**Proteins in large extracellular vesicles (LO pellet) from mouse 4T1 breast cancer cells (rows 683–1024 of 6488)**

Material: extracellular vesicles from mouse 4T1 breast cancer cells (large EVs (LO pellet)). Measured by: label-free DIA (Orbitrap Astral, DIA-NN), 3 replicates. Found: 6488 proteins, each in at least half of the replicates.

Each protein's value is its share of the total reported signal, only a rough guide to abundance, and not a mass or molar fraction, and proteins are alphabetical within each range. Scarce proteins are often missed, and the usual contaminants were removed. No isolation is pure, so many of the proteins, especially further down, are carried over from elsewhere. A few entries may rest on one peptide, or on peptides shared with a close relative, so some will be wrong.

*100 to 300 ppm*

| gene | accession | description |
| --- | --- | --- |
| Aacs | Q9D2R0 | Acetoacetyl-CoA synthetase |
| Abcc4 | E9Q236 | ATP-binding cassette sub-family C member 4 |
| Acaa1a | Q921H8 | 3-ketoacyl-CoA thiolase A, peroxisomal |
| Acaa2 | Q8BWT1 | 3-ketoacyl-CoA thiolase, mitochondrial |
| Acaca | Q5SWU9 | Acetyl-CoA carboxylase 1 |
| Acadl | P51174 | Long-chain specific acyl-CoA dehydrogenase, mitochondrial |
| Acta1 | P68134 | Actin, alpha skeletal muscle |
| Actr1a | P61164 | Alpha-centractin |
| Adgrl2 | Q8JZZ7 | Adhesion G protein-coupled receptor L2 |
| Adh5 | P28474 | Alcohol dehydrogenase class-3 |
| Ahsa1 | Q8BK64 | Activator of 90 kDa heat shock protein ATPase homolog 1 |
| Aldh3a1 | P47739 | Aldehyde dehydrogenase, dimeric NADP-preferring |
| Aldh9a1 | Q9JLJ2 | 4-trimethylaminobutyraldehyde dehydrogenase |
| Ankfy1 | Q810B6 | Rabankyrin-5 |
| Anp32b | Q9EST5 | Acidic leucine-rich nuclear phosphoprotein 32 family member B |
| Anxa8 | O35640 | Annexin A8 |
| Ap1g1 | P22892 | AP-1 complex subunit gamma-1 |
| Aph1a | Q8BVF7 | Gamma-secretase subunit APH-1A |
| Arcn1 | Q5XJY5 | Coatomer subunit delta |
| Arhgap1 | Q5FWK3 | Rho GTPase-activating protein 1 |
| Arl3 | Q9WUL7 | ADP-ribosylation factor-like protein 3 |
| Arl6ip5 | Q8R5J9 | PRA1 family protein 3 |
| Arpc5l | Q9D898 | Actin-related protein 2/3 complex subunit 5-like protein |
| Asah1 | Q9WV54 | Acid ceramidase |
| Atl3 | Q91YH5 | Atlastin-3 |
| Atp5f1d | Q9D3D9 | ATP synthase F(1) complex subunit delta, mitochondrial |
| Atp5mj | P56379 | ATP synthase F(0) complex subunit j, mitochondrial |
| Atp5mk | Q78IK2 | ATP synthase F(0) complex subunit k, mitochondrial |
| Atp6v1a | P50516 | V-type proton ATPase catalytic subunit A |
| Atp6v1b2 | P62814 | V-type proton ATPase subunit B, brain isoform |
| Atp6v1e1 | P50518 | V-type proton ATPase subunit E 1 |
| Baiap2 | Q8BKX1 | BAR/IMD domain-containing adapter protein 2 |
| Bin1 | O08539 | Myc box-dependent-interacting protein 1 |
| Bub3 | Q9WVA3 | Mitotic checkpoint protein BUB3 |
| Bzw2 | Q2L4X1 | eIF5-mimic protein 1 |
| C1qbp | O35658 | Complement component 1 Q subcomponent-binding protein, mitochondrial |
| C3 | P01027 | Complement C3 |
| Calu | O35887 | Calumenin |
| Camk2d | Q6PHZ2 | Calcium/calmodulin-dependent protein kinase type II subunit delta |
| Capn1 | O35350 | Calpain-1 catalytic subunit |
| Capn2 | O08529 | Calpain-2 catalytic subunit |
| Caprin1 | Q60865 | Caprin-1 |
| Casp3 | P70677 | Caspase-3 |
| Cd276 | Q8VE98 | CD276 antigen |
| Cd2ap | Q9JLQ0 | CD2-associated protein |
| Cd38 | P56528 | ADP-ribosyl cyclase/cyclic ADP-ribose hydrolase 1 |
| Cd63 | P41731 | CD63 antigen |
| Cdc37 | Q61081 | Hsp90 co-chaperone Cdc37 |
| Cemip2 | Q5FWI3 | Cell surface hyaluronidase |
| Cep57 | Q8CEE0 | Centrosomal protein of 57 kDa |
| Cfl2 | P45591 | Cofilin-2 |
| Chmp1a | Q921W0 | Charged multivesicular body protein 1a |
| Chp1 | P61022 | Calcineurin B homologous protein 1 |
| Cisd2 | Q9CQB5 | CDGSH iron-sulfur domain-containing protein 2 |
| Ckap4 | Q8BMK4 | Cytoskeleton-associated protein 4 |
| Cltb | Q6IRU5 | Clathrin light chain B |
| Cmpk1 | Q9DBP5 | UMP-CMP kinase |
| Cnn3 | Q9DAW9 | Calponin-3 |
| Cnp | P16330 | 2',3'-cyclic-nucleotide 3'-phosphodiesterase |
| Copb1 | Q9JIF7 | Coatomer subunit beta |
| Copg1 | Q9QZE5 | Coatomer subunit gamma-1 |
| Cops4 | O88544 | COP9 signalosome complex subunit 4 |
| Coro1c | Q9WUM4 | Coronin-1C |
| Cox7a2 | P48771 | Cytochrome c oxidase subunit 7A2, mitochondrial |
| Cr1l | Q64735 | Complement component receptor 1-like protein |
| Crebrf | Q8CDG5 | CREB3 regulatory factor |
| Csnk2b | P67871 | Casein kinase II subunit beta |
| Ctps1 | P70698 | CTP synthase 1 |
| Ctps2 | P70303 | CTP synthase 2 |
| Ctsd | P18242 | Cathepsin D |
| Ctsz | Q9WUU7 | Cathepsin Z |
| Cttn | Q60598 | Src substrate cortactin |
| Dag1 | Q62165 | Dystroglycan 1 |
| Dctn2 | Q99KJ8 | Dynactin subunit 2 |
| Ddb1 | Q3U1J4 | DNA damage-binding protein 1 |
| Ddx5 | Q61656 | Probable ATP-dependent RNA helicase DDX5 |
| Derl1 | Q99J56 | Derlin-1 |
| Dhx15 | O35286 | ATP-dependent RNA helicase DHX15 |
| Dhx9 | O70133 | ATP-dependent RNA helicase A |
| Dlat | Q8BMF4 | Dihydrolipoyllysine-residue acetyltransferase component of pyruvate dehydrogenase complex, mitochondrial |
| Dld | O08749 | Dihydrolipoyl dehydrogenase, mitochondrial |
| Dnaja2 | Q9QYJ0 | DnaJ homolog subfamily A member 2 |
| Dnm2 | P39054 | Dynamin-2 |
| Dpp3 | Q99KK7 | Dipeptidyl peptidase 3 |
| Dync1li1 | Q8R1Q8 | Cytoplasmic dynein 1 light intermediate chain 1 |
| Dync1li2 | Q6PDL0 | Cytoplasmic dynein 1 light intermediate chain 2 |
| Ece1 | Q4PZA2 | Endothelin-converting enzyme 1 |
| Eci1 | P42125 | Enoyl-CoA delta isomerase 1, mitochondrial |
| Eef1e1 | Q9D1M4 | Eukaryotic translation elongation factor 1 epsilon-1 |
| Eftud2 | O08810 | 116 kDa U5 small nuclear ribonucleoprotein component |
| Eif2s2 | Q99L45 | Eukaryotic translation initiation factor 2 subunit 2 |
| Eif3d | O70194 | Eukaryotic translation initiation factor 3 subunit D |
| Eif4e | P63073 | Eukaryotic translation initiation factor 4E |
| Eif4g1 | Q6NZJ6 | Eukaryotic translation initiation factor 4 gamma 1 |
| Eif5 | P59325 | Eukaryotic translation initiation factor 5 |
| Eif5b | Q05D44 | Eukaryotic translation initiation factor 5B |
| Eif6 | O55135 | Eukaryotic translation initiation factor 6 |
| Elavl1 | P70372 | ELAV-like protein 1 |
| Elob | P62869 | Elongin-B |
| Emc1 | Q8C7X2 | ER membrane protein complex subunit 1 |
| Eng | Q63961 | Endoglin |
| Eno3 | P21550 | Beta-enolase |
| Epb41l2 | O70318 | Band 4.1-like protein 2 |
| Epha2 | Q03145 | Ephrin type-A receptor 2 |
| Ephx1 | Q9D379 | Epoxide hydrolase 1 |
| Eprs1 | Q8CGC7 | Bifunctional glutamate/proline--tRNA ligase |
| Eps8l2 | Q99K30 | Epidermal growth factor receptor kinase substrate 8-like protein 2 |
| Ermp1 | Q3UVK0 | Endoplasmic reticulum metallopeptidase 1 |
| Ero1a | Q8R180 | ERO1-like protein alpha |
| Esyt1 | Q3U7R1 | Extended synaptotagmin-1 |
| F11r | O88792 | Junctional adhesion molecule A |
| Fbl | P35550 | rRNA 2'-O-methyltransferase fibrillarin |
| Fbxo2 | Q80UW2 | F-box only protein 2 |
| Fermt1 | P59113 | Fermitin family homolog 1 |
| Fh | P97807 | Fumarate hydratase, mitochondrial |
| Fkbp11 | Q9D1M7 | Peptidyl-prolyl cis-trans isomerase FKBP11 |
| Fkbp2 | P45878 | Peptidyl-prolyl cis-trans isomerase FKBP2 |
| Fkbp3 | Q62446 | Peptidyl-prolyl cis-trans isomerase FKBP3 |
| FRRS1 | Q8K385 | Ferric-chelate reductase 1 |
| Fubp1 | Q91WJ8 | Far upstream element-binding protein 1 |
| Gapvd1 | Q6PAR5 | GTPase-activating protein and VPS9 domain-containing protein 1 |
| Gart | Q64737 | Trifunctional purine biosynthetic protein adenosine-3 |
| Gcn1 | E9PVA8 | Stalled ribosome sensor GCN1 |
| Gfpt1 | P47856 | Glutamine--fructose-6-phosphate aminotransferase [isomerizing] 1 |
| Glrx3 | Q9CQM9 | Glutaredoxin-3 |
| Glud1 | P26443 | Glutamate dehydrogenase 1, mitochondrial |
| Gmps | Q3THK7 | GMP synthase [glutamine-hydrolyzing] |
| Gna13 | P27601 | Guanine nucleotide-binding protein subunit alpha-13 |
| Gng10 | Q9CXP8 | Guanine nucleotide-binding protein G(I)/G(S)/G(O) subunit gamma-10 |
| Gng12 | Q9DAS9 | Guanine nucleotide-binding protein G(I)/G(S)/G(O) subunit gamma-12 |
| Gng5 | Q80SZ7 | Guanine nucleotide-binding protein G(I)/G(S)/G(O) subunit gamma-5 |
| Gorasp2 | Q99JX3 | Golgi reassembly-stacking protein 2 |
| Gpc1 | Q9QZF2 | Glypican-1 |
| Gps1 | Q99LD4 | COP9 signalosome complex subunit 1 |
| Gsdmd | Q9D8T2 | Gasdermin-D |
| Gsta4 | P24472 | Glutathione S-transferase A4 |
| Hars1 | Q61035 | Histidine--tRNA ligase, cytoplasmic |
| Hdac1 | O09106 | Histone deacetylase 1 |
| Hdgf | P51859 | Hepatoma-derived growth factor |
| Hk2 | O08528 | Hexokinase-2 |
| Hnrnph1 | O35737 | Heterogeneous nuclear ribonucleoprotein H |
| Hsd17b10 | O08756 | 3-hydroxyacyl-CoA dehydrogenase type-2 |
| Hsd17b4 | P51660 | Peroxisomal multifunctional enzyme type 2 |
| Hspa14 | Q99M31 | Heat shock 70 kDa protein 14 |
| Hspa1b | P17879 | Heat shock 70 kDa protein 1B |
| Hsph1 | Q61699 | Heat shock protein 105 kDa |
| Hyou1 | Q9JKR6 | Hypoxia up-regulated protein 1 |
| Idh3a | Q9D6R2 | Isocitrate dehydrogenase [NAD] subunit alpha, mitochondrial |
| Ifit1 | Q64282 | Antiviral innate immune response effector IFIT1 |
| Immt | Q8CAQ8 | MICOS complex subunit Mic60 |
| Impa1 | O55023 | Inositol monophosphatase 1 |
| Insr | P15208 | Insulin receptor |
| Ist1 | Q9CX00 | IST1 homolog |
| Jup | Q02257 | Junction plakoglobin |
| Khdrbs1 | Q60749 | KH domain-containing, RNA-binding, signal transduction-associated protein 1 |
| Kpna3 | O35344 | Importin subunit alpha-4 |
| Lamb1 | P02469 | Laminin subunit beta-1 |
| Lamb3 | Q61087 | Laminin subunit beta-3 |
| Lap3 | Q9CPY7 | Cytosol aminopeptidase |
| Lcn2 | P11672 | Neutrophil gelatinase-associated lipocalin |
| Lims1 | Q99JW4 | LIM and senescent cell antigen-like-containing domain protein 1 |
| Lmnb1 | P14733 | Lamin-B1 |
| Lrba | Q9ESE1 | Lipopolysaccharide-responsive and beige-like anchor protein |
| Lrp1b | Q9JI18 | Low-density lipoprotein receptor-related protein 1B |
| Lrrc8c | Q8R502 | Volume-regulated anion channel subunit LRRC8C |
| Lsr | Q99KG5 | Lipolysis-stimulated lipoprotein receptor |
| Lyn | P25911 | Tyrosine-protein kinase Lyn |
| Magoh | P61327 | Protein mago nashi homolog |
| Map1b | P14873 | Microtubule-associated protein 1B |
| Map1s | Q8C052 | Microtubule-associated protein 1S |
| Mapk1 | P63085 | Mitogen-activated protein kinase 1 |
| Mapre1 | Q61166 | Microtubule-associated protein RP/EB family member 1 |
| Mars1 | Q68FL6 | Methionine--tRNA ligase, cytoplasmic |
| Mgat4b | Q812F8 | Alpha-1,3-mannosyl-glycoprotein 4-beta-N-acetylglucosaminyltransferase B |
| Mmp9 | P41245 | Matrix metalloproteinase-9 |
| Mob1b | Q8BPB0 | MOB kinase activator 1B |
| Mob4 | Q6PEB6 | MOB-like protein phocein |
| Mogs | Q80UM7 | Mannosyl-oligosaccharide glucosidase |
| Mpzl1 | Q3TEW6 | Myelin protein zero-like protein 1 |
| Mtdh | Q80WJ7 | Protein LYRIC |
| Mtor | Q9JLN9 | Serine/threonine-protein kinase mTOR |
| Mtpn | P62774 | Myotrophin |
| Myo1d | Q5SYD0 | Unconventional myosin-Id |
| Myo1e | E9Q634 | Unconventional myosin-Ie |
| Myo5a | Q99104 | Unconventional myosin-Va |
| Naa15 | Q80UM3 | N-alpha-acetyltransferase 15, NatA auxiliary subunit |
| Naa50 | Q6PGB6 | N-alpha-acetyltransferase 50 |
| Nans | Q99J77 | N-acetylneuraminate-9-phosphate synthase |
| Napa | Q9DB05 | Alpha-soluble NSF attachment protein |
| Nckap1 | P28660 | Nck-associated protein 1 |
| Ndufa13 | Q9ERS2 | NADH dehydrogenase [ubiquinone] 1 alpha subcomplex subunit 13 |
| Ndufa3 | Q9CQ91 | NADH dehydrogenase [ubiquinone] 1 alpha subcomplex subunit 3 |
| Ndufb5 | Q9CQH3 | NADH dehydrogenase [ubiquinone] 1 beta subcomplex subunit 5, mitochondrial |
| Ndufs3 | Q9DCT2 | NADH dehydrogenase [ubiquinone] iron-sulfur protein 3, mitochondrial |
| Nmt1 | O70310 | Glycylpeptide N-tetradecanoyltransferase 1 |
| Nolc1 | E9Q5C9 | Nucleolar and coiled-body phosphoprotein 1 |
| Nsfl1c | Q9CZ44 | NSFL1 cofactor p47 |
| Nt5c2 | Q3V1L4 | Cytosolic purine 5'-nucleotidase |
| Nudt21 | Q9CQF3 | Cleavage and polyadenylation specificity factor subunit 5 |
| Nup93 | Q8BJ71 | Nuclear pore complex protein Nup93 |
| Ostf1 | Q62422 | Osteoclast-stimulating factor 1 |
| Oxsr1 | Q6P9R2 | Serine/threonine-protein kinase OSR1 |
| Pacsin3 | Q99JB8 | Protein kinase C and casein kinase II substrate protein 3 |
| Pak2 | Q8CIN4 | Serine/threonine-protein kinase PAK 2 |
| Pcna | P17918 | Proliferating cell nuclear antigen |
| Pcyox1 | Q9CQF9 | Prenylcysteine oxidase 1 |
| Pdha1 | P35486 | Pyruvate dehydrogenase E1 component subunit alpha, somatic form, mitochondrial |
| Pdia4 | P08003 | Protein disulfide-isomerase A4 |
| Pdlim5 | Q8CI51 | PDZ and LIM domain protein 5 |
| Pef1 | Q8BFY6 | Peflin |
| Pfas | Q5SUR0 | Phosphoribosylformylglycinamidine synthase |
| Pfdn1 | Q9CWM4 | Prefoldin subunit 1 |
| Pfdn2 | O70591 | Prefoldin subunit 2 |
| Pfkp | Q9WUA3 | ATP-dependent 6-phosphofructokinase, platelet type |
| Pgrmc1 | O55022 | Membrane-associated progesterone receptor component 1 |
| Pgrmc2 | Q80UU9 | Membrane-associated progesterone receptor component 2 |
| Pip4p2 | Q9CZX7 | Type 2 phosphatidylinositol 4,5-bisphosphate 4-phosphatase |
| Pkp3 | Q9QY23 | Plakophilin-3 |
| Plcb3 | P51432 | 1-phosphatidylinositol 4,5-bisphosphate phosphodiesterase beta-3 |
| Plpp2 | Q9DAX2 | Phospholipid phosphatase 2 |
| Pol | P10400 | Retrovirus-related Pol polyprotein |
| Ppp2r2a | Q6P1F6 | Serine/threonine-protein phosphatase 2A 55 kDa regulatory subunit B alpha isoform |
| Prc1 | Q99K43 | Protein regulator of cytokinesis 1 |
| Prdx3 | P20108 | Thioredoxin-dependent peroxide reductase, mitochondrial |
| Prkcd | P28867 | Protein kinase C delta type |
| Prkcsh | O08795 | Glucosidase 2 subunit beta |
| Prmt5 | Q8CIG8 | Protein arginine N-methyltransferase 5 |
| Procr | Q64695 | Endothelial protein C receptor |
| Psap | Q61207 | Prosaposin |
| Psmc1 | P62192 | 26S proteasome regulatory subunit 4 |
| Psmc4 | P54775 | 26S proteasome regulatory subunit 6B |
| Psmc5 | P62196 | 26S proteasome regulatory subunit 8 |
| Psmd12 | Q9D8W5 | 26S proteasome non-ATPase regulatory subunit 12 |
| Psmd5 | Q8BJY1 | 26S proteasome non-ATPase regulatory subunit 5 |
| Psme2 | P97372 | Proteasome activator complex subunit 2 |
| Ptgs1 | P22437 | Prostaglandin G/H synthase 1 |
| Ptgs2 | Q05769 | Prostaglandin G/H synthase 2 |
| Ptpra | P18052 | Receptor-type tyrosine-protein phosphatase alpha |
| Pygb | Q8CI94 | Glycogen phosphorylase, brain form |
| Qars1 | Q8BML9 | Glutamine--tRNA ligase |
| Rab31 | Q921E2 | Ras-related protein Rab-31 |
| Rab32 | Q9CZE3 | Ras-related protein Rab-32 |
| Rabggta | Q9JHK4 | Geranylgeranyl transferase type-2 subunit alpha |
| Racgap1 | Q9WVM1 | Rac GTPase-activating protein 1 |
| Rai14 | Q9EP71 | Ankycorbin |
| Rap1a | P62835 | Ras-related protein Rap-1A |
| Rbmxl1 | Q91VM5 | RNA binding motif protein, X-linked-like-1 |
| Rdh11 | Q9QYF1 | Retinol dehydrogenase 11 |
| Rheb | Q921J2 | GTP-binding protein Rheb |
| Rp2 | Q9EPK2 | Protein XRP2 |
| Rpl35a | O55142 | Large ribosomal subunit protein eL33 |
| Rpl36a | P83882 | Large ribosomal subunit protein eL42 |
| Rpl39 | P62892 | Large ribosomal subunit protein eL39 |
| Rps27l | Q6ZWY3 | Small ribosomal subunit protein eS27-like |
| Rps6ka3 | P18654 | Ribosomal protein S6 kinase alpha-3 |
| Rps7 | P62082 | Small ribosomal subunit protein eS7 |
| Rufy1 | Q8BIJ7 | RUN and FYVE domain-containing protein 1 |
| S100a14 | Q9D2Q8 | Protein S100-A14 |
| Sacm1l | Q9EP69 | Phosphatidylinositol-3-phosphatase SAC1 |
| Samhd1 | Q60710 | Deoxynucleoside triphosphate triphosphohydrolase SAMHD1 |
| Samm50 | Q8BGH2 | Sorting and assembly machinery component 50 homolog |
| Sbds | P70122 | Ribosome maturation protein SBDS |
| Scamp4 | Q9JKV5 | Secretory carrier-associated membrane protein 4 |
| Scarb2 | O35114 | Lysosome membrane protein 2 |
| Sdhb | Q9CQA3 | Succinate dehydrogenase [ubiquinone] iron-sulfur subunit, mitochondrial |
| Sec11a | Q9R0P6 | Signal peptidase complex catalytic subunit SEC11A |
| Selenoi | Q80TA1 | Ethanolaminephosphotransferase 1 |
| Septin8 | Q8CHH9 | Septin-8 |
| Serpinb6 | Q60854 | Serpin B6 |
| Sf3b1 | Q99NB9 | Splicing factor 3B subunit 1 |
| Sf3b2 | Q3UJB0 | Splicing factor 3B subunit 2 |
| Sh3gl1 | Q62419 | Endophilin-A2 |
| Skp1 | Q9WTX5 | S-phase kinase-associated protein 1 |
| Slc12a7 | Q9WVL3 | Solute carrier family 12 member 7 |
| Slc12a9 | Q99MR3 | Solute carrier family 12 member 9 |
| Slc25a1 | Q8JZU2 | Tricarboxylate transport protein, mitochondrial |
| Slc25a11 | Q9CR62 | Mitochondrial 2-oxoglutarate/malate carrier protein |
| Slc2a1 | P17809 | Solute carrier family 2, facilitated glucose transporter member 1 |
| Slc4a4 | O88343 | Electrogenic sodium bicarbonate cotransporter 1 |
| Slc5a3 | Q9JKZ2 | Sodium/myo-inositol cotransporter |
| Slc6a9 | P28571 | Sodium- and chloride-dependent glycine transporter 1 |
| Slk | O54988 | STE20-like serine/threonine-protein kinase |
| Sms | P97355 | Spermine synthase |
| Snd1 | Q78PY7 | Staphylococcal nuclease domain-containing protein 1 |
| Snrpd1 | P62315 | Small nuclear ribonucleoprotein Sm D1 |
| Sntb2 | Q61235 | Beta-2-syntrophin |
| Snx6 | Q6P8X1 | Sorting nexin-6 |
| Spr | Q64105 | Sepiapterin reductase |
| Src | P05480 | Proto-oncogene tyrosine-protein kinase Src |
| Srpra | Q9DBG7 | Signal recognition particle receptor subunit alpha |
| Srsf7 | Q8BL97 | Serine/arginine-rich splicing factor 7 |
| Strap | Q9Z1Z2 | Serine-threonine kinase receptor-associated protein |
| Stxbp3 | Q60770 | Syntaxin-binding protein 3 |
| Sumo2 | P61957 | Small ubiquitin-related modifier 2 |
| Tacstd2 | Q8BGV3 | Tumor-associated calcium signal transducer 2 |
| Tardbp | Q921F2 | TAR DNA-binding protein 43 |
| Tecr | Q9CY27 | Very-long-chain enoyl-CoA reductase |
| Tm9sf3 | Q9ET30 | Transmembrane 9 superfamily member 3 |
| Tmco1 | Q921L3 | Calcium load-activated calcium channel |
| Tmed4 | Q8R1V4 | Transmembrane emp24 domain-containing protein 4 |
| Tmem30a | Q8VEK0 | Cell cycle control protein 50A |
| Tmem33 | Q9CR67 | Transmembrane protein 33 |
| Tmem43 | Q9DBS1 | Transmembrane protein 43 |
| Tmem54 | Q9D7S1 | Transmembrane protein 54 |
| Tmod3 | Q9JHJ0 | Tropomodulin-3 |
| Tmx1 | Q8VBT0 | Thioredoxin-related transmembrane protein 1 |
| Tmx3 | Q8BXZ1 | Protein disulfide-isomerase TMX3 |
| Tnpo1 | Q8BFY9 | Transportin-1 |
| Tomm40 | Q9QYA2 | Mitochondrial import receptor subunit TOM40 homolog |
| Tpbg | Q9Z0L0 | Trophoblast glycoprotein |
| Tpd52 | Q62393 | Tumor protein D52 |
| Tpd52l2 | Q9CYZ2 | Tumor protein D54 |
| Tpp2 | Q64514 | Tripeptidyl-peptidase 2 |
| Tpt1 | P63028 | Translationally-controlled tumor protein |
| Trap1 | Q9CQN1 | Heat shock protein 75 kDa, mitochondrial |
| Tsg101 | Q61187 | Tumor susceptibility gene 101 protein |
| Tsn | Q62348 | Translin |
| Tspan3 | Q9QY33 | Tetraspanin-3 |
| Ttll12 | Q3UDE2 | Tubulin--tyrosine ligase-like protein 12 |
| Tuba3a | P05214 | Tubulin alpha-3 chain |
| Tubg1 | P83887 | Tubulin gamma-1 chain |
| Tufm | Q8BFR5 | Elongation factor Tu, mitochondrial |
| U2af1 | Q9D883 | Splicing factor U2AF 35 kDa subunit |
| Uaca | Q8CGB3 | Uveal autoantigen with coiled-coil domains and ankyrin repeats |
| Uap1l1 | Q3TW96 | UDP-N-acetylhexosamine pyrophosphorylase-like protein 1 |
| Uba2 | Q9Z1F9 | SUMO-activating enzyme subunit 2 |
| Ube2k | P61087 | Ubiquitin-conjugating enzyme E2 K |
| Ube2l3 | P68037 | Ubiquitin-conjugating enzyme E2 L3 |
| Ube2m | P61082 | NEDD8-conjugating enzyme Ubc12 |
| Ube2n | P61089 | Ubiquitin-conjugating enzyme E2 N |
| Uggt1 | Q6P5E4 | UDP-glucose:glycoprotein glucosyltransferase 1 |
| Upf1 | Q9EPU0 | Regulator of nonsense transcripts 1 |
| Uqcrc2 | Q9DB77 | Cytochrome b-c1 complex subunit 2, mitochondrial |
| Usp10 | P52479 | Ubiquitin carboxyl-terminal hydrolase 10 |
| Usp14 | Q9JMA1 | Ubiquitin carboxyl-terminal hydrolase 14 |
| Usp9x | P70398 | Ubiquitin carboxyl-terminal hydrolase 9X |
| Vbp1 | P61759 | Prefoldin subunit 3 |
| Wdr77 | Q99J09 | Methylosome protein WDR77 |
| Xpnpep1 | Q6P1B1 | Xaa-Pro aminopeptidase 1 |
| Xpnpep2 | B1AVD1 | Xaa-Pro aminopeptidase 2 |
| Yars1 | Q91WQ3 | Tyrosine--tRNA ligase, cytoplasmic |
| Yes1 | Q04736 | Tyrosine-protein kinase Yes |